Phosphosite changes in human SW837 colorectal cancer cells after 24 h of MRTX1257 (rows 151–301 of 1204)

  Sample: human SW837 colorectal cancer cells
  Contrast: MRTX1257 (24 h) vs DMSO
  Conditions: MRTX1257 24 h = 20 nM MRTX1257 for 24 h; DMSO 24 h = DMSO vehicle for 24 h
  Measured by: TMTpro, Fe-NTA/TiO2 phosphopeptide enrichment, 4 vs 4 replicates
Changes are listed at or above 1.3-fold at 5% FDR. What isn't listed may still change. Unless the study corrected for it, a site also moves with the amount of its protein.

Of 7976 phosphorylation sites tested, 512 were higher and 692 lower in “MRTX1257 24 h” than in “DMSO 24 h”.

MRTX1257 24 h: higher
Gene name	Residue	Protein id	Fold	Consistent replicates
PRP4K	S239	Q13523	2x	4/4
BUD13	T135	Q9BRD0	2x	4/4
PCYT1A	S347	P49585	2x	4/4
PRP4K	S292	Q13523	2x	4/4
SRRM1	T581	Q8IYB3	2x	4/4
SPTBN1	S2169	Q01082	2x	4/4
BUD13	T147	Q9BRD0	1.9x	4/4
SRRM1	T416	Q8IYB3	1.9x	4/4
RPL7	S129	P18124	1.9x	4/4
SRSF7	S233	Q16629	1.9x	4/4
YTHDC1	S308	Q96MU7	1.9x	4/4
CTPS2	S571	Q9NRF8	1.9x	4/4
CARS1	S307	P49589	1.9x	4/4
CIC	S2291	Q96RK0	1.9x	4/4
UNC93B1	S547	Q9H1C4	1.9x	4/4
HMGA2	S105	P52926	1.9x	4/4
TACC2	S2317	O95359	1.9x	4/4
SRRM2	S2044	Q9UQ35	1.9x	4/4
ULK1	T401	O75385	1.9x	4/4
TCEA3	S115	O75764	1.9x	4/4
MYO18A	S2043	Q92614	1.9x	4/4
RB1CC1	S644	Q8TDY2	1.8x	4/4
LEO1	S162	Q8WVC0	1.8x	4/4
BAZ1B	S705	Q9UIG0	1.8x	4/4
MED1	S1479	Q15648	1.8x	4/4
AHNAK2	S260	Q8IVF2	1.8x	4/4
AHNAK	S5752	Q09666	1.8x	4/4
LARP1B	S340	Q659C4	1.8x	4/4
ACIN1	S490	Q9UKV3	1.8x	4/4
NHERF1	S294	O14745	1.8x	4/4
MAP3K6	S912	O95382	1.8x	4/4
INF2	T1179	Q27J81	1.8x	4/4
SRRM2	S2032	Q9UQ35	1.8x	4/4
IWS1	S400	Q96ST2	1.8x	4/4
CSDC2	S47	Q9Y534	1.8x	4/4
BUD13	T123	Q9BRD0	1.8x	4/4
SRRM1	S740	Q8IYB3	1.8x	4/4
SRRM1	S551	Q8IYB3	1.8x	4/4
CDK12	S303	Q9NYV4	1.8x	4/4
KDM3A	T842	Q9Y4C1	1.8x	4/4
PRP4K	S294	Q13523	1.8x	4/4
AP3B1	S750	O00203	1.8x	4/4
CTR9	S943	Q6PD62	1.8x	4/4
THRAP3	S746	Q9Y2W1	1.7x	4/4
BCLAF1	S161	Q9NYF8	1.7x	4/4
PHRF1	S1191	Q9P1Y6	1.7x	4/4
ZC3H13	S848	Q5T200	1.7x	4/4
TOR1AIP1	S157	Q5JTV8	1.7x	4/4
IWS1	S513	Q96ST2	1.7x	4/4
NOP58	S502	Q9Y2X3	1.7x	4/4
SSH3	S653	Q8TE77	1.7x	4/4
PRP4K	S437	Q13523	1.7x	4/4
SRRM1	S605	Q8IYB3	1.7x	4/4
INTS1	S104	Q8N201	1.7x	4/4
FOXK1	T436	P85037	1.7x	4/4
THRAP3	S55	Q9Y2W1	1.7x	4/4
SF1	S80	Q15637	1.7x	4/4
SRGAP1	S932	Q7Z6B7	1.7x	4/4
AKAP17A	S640	Q02040	1.7x	4/4
LEO1	S171	Q8WVC0	1.7x	4/4
CMTR1	S55	Q8N1G2	1.7x	4/4
SAP30BP	S22	Q9UHR5	1.7x	4/4
PRKAR2A	S80	P13861	1.7x	4/4
CTR9	S941	Q6PD62	1.7x	4/4
RAB11FIP1	S339	Q6WKZ4	1.7x	4/4
IWS1	S440	Q96ST2	1.7x	4/4
BUD13	S188	Q9BRD0	1.7x	4/4
UTP18	S121	Q9Y5J1	1.7x	4/4
PRR12	T1561	Q9ULL5	1.7x	4/4
TJP3	S319	O95049	1.7x	4/4
MTUS1	S740	Q9ULD2	1.7x	4/4
NHSL3	S447	Q9P206	1.7x	4/4
SRRM1	S393	Q8IYB3	1.7x	4/4
ZC3H13	S1265	Q5T200	1.7x	4/4
SRRM1	S683	Q8IYB3	1.7x	4/4

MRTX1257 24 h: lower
Gene	Residue	Accession	Fold	Consistent replicates
MCM4	S120	P33991	1.8x	4/4
UCKL1	S56	Q9NWZ5	1.8x	4/4
NPM1	T199	P06748	1.8x	4/4
ZC3H11A	T321	O75152	1.8x	4/4
CHAMP1	S405	Q96JM3	1.8x	4/4
SLC9A1	S703	P19634	1.8x	4/4
WDR75	S796	Q8IWA0	1.8x	4/4
RRM2	T33	P31350	1.8x	4/4
TCOF1	S156	Q13428	1.8x	4/4
DNMT1	S154	P26358	1.8x	4/4
TAF15	S438	Q92804	1.8x	4/4
BAZ2A	S1783	Q9UIF9	1.8x	4/4
NOP2	S732	P46087	1.8x	4/4
COL17A1	S79	Q9UMD9	1.8x	4/4
RBL1	S650	P28749	1.8x	4/4
LARP4	S722	Q71RC2	1.8x	4/4
PALLD	S641	Q8WX93	1.8x	4/4
OXR1	S204	Q8N573	1.8x	4/4
UHRF1	S91	Q96T88	1.8x	4/4
EPHA2	Y594	P29317	1.8x	4/4
EIF4EBP1	S65	Q13541	1.8x	4/4
RAPGEF6	S1494	Q8TEU7	1.8x	4/4
SERBP1	S197	Q8NC51	1.8x	4/4
FMNL2	S171	Q96PY5	1.8x	4/4
ADGRE5	S831	P48960	1.8x	4/4
RTN3	S229	O95197	1.8x	4/4
CLSPN	S225	Q9HAW4	1.7x	4/4
POLR1G	S285	O15446	1.7x	4/4
IRS1	S1101	P35568	1.7x	4/4
TFDP1	S23	Q14186	1.7x	4/4
ARHGAP21	S881	Q5T5U3	1.7x	4/4
NCL	T69	P19338	1.7x	4/4
EPS8L2	S570	Q9H6S3	1.7x	4/4
OXR1	S202	Q8N573	1.7x	4/4
SYTL2	S511	Q9HCH5	1.7x	4/4
MAPK1IP1L	S15	Q8NDC0	1.7x	4/4
AKAP1	S151	Q92667	1.7x	4/4
DNTTIP2	T61	Q5QJE6	1.7x	4/4
CDC20	T106	Q12834	1.7x	4/4
PLEC	S1435	Q15149	1.7x	4/4
DNAJC30	S151	Q96LL9	1.7x	4/4
DKC1	S513	O60832	1.7x	4/4
MRTFB	S66	Q9ULH7	1.7x	4/4
AKT1S1	S183	Q96B36	1.7x	4/4
SMARCC1	T398	Q92922	1.7x	4/4
RIF1	S782	Q5UIP0	1.7x	4/4
NUP153	T699	P49790	1.7x	4/4
KIF4A	T803	O95239	1.7x	4/4
MTA1	S562	Q13330	1.7x	4/4
RFC1	S156	P35251	1.7x	4/4
PPP1R14B	T143	Q96C90	1.7x	4/4
TBC1D4	S666	O60343	1.7x	4/4
CBX3	S95	Q13185	1.7x	4/4
MAP4	S696	P27816	1.7x	4/4
ZNF462	S688	Q96JM2	1.7x	4/4
CCDC137	S19	Q6PK04	1.7x	4/4
LAD1	S356	O00515	1.7x	4/4
TICRR	S923	Q7Z2Z1	1.7x	4/4
EIF4B	S445	P23588	1.7x	4/4
ACIN1	S243	Q9UKV3	1.7x	4/4
H1-4	T18	P10412	1.7x	4/4
ORC2	T116	Q13416	1.7x	4/4
DDHD1	S11	Q8NEL9	1.7x	4/4
CIZ1	S838	Q9ULV3	1.7x	4/4
TCOF1	T1270	Q13428	1.7x	4/4
UFD1	S247	Q92890	1.7x	4/4
AHNAK	S4903	Q09666	1.7x	4/4
EIF4G1	S1231	Q04637	1.7x	4/4
UBAP1	S146	Q9NZ09	1.7x	4/4
TP53BP1	S809	Q12888	1.7x	4/4
C16orf87	S91	Q6PH81	1.7x	4/4
LAD1	S64	O00515	1.7x	4/4
PKMYT1	T455	Q99640	1.7x	4/4
OTUD4	S546	Q01804	1.7x	4/4
CDCA3	S87	Q99618	1.7x	4/4
RTKN	S106	Q9BST9	1.7x	4/4